ESYT1 Extended synaptotagmin 1, Canis lupus

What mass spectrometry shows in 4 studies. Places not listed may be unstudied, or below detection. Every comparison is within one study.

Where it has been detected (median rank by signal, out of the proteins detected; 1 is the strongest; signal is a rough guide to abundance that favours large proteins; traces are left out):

- mammary tumor	rank 230 of 2000 (1 study)
- endothelial colony-forming cells	rank 910 of 7200 (1 study)
- SI-6 cells (Canis lupus familiaris with Influenza A virus)	rank 590 of 1300 (1 study)
- MDCK cells (Canis lupus familiaris with Influenza A virus)	rank 610 of 1300 (1 study)

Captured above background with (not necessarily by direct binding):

- claudin 12 pull-down vs GFP alone, in anti-GFP pull-downs from MDCK-C7 cells expressing tagged human claudins or GFP: 2.1x (n=4)
- claudin 15 pull-down vs GFP alone, in anti-GFP pull-downs from MDCK-C7 cells expressing tagged human claudins or GFP: 2.8x (n=4)